== Sus scrofa synaptopodin-2 isoform X1 (XP_020956357.1) ==

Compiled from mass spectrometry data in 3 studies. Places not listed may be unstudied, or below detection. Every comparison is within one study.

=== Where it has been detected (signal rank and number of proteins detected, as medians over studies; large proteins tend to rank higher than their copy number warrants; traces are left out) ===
* skeletal muscle | #150 of 1800 (2 studies, 150 to 160)
* triceps brachii muscle | #120 of 950 (1 study)
* skeletal muscle (thigh) | #240 of 1700 (1 study)
* skeletal muscle (upper arm) | #230 of 1600 (1 study)
* biceps femoris muscle | #170 of 910 (1 study)

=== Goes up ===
* satellite cells isolated from skeletal muscle of 3-day-old pigs and expanded in culture; differentiated vs proliferating, DMD: 3.1× (n=4)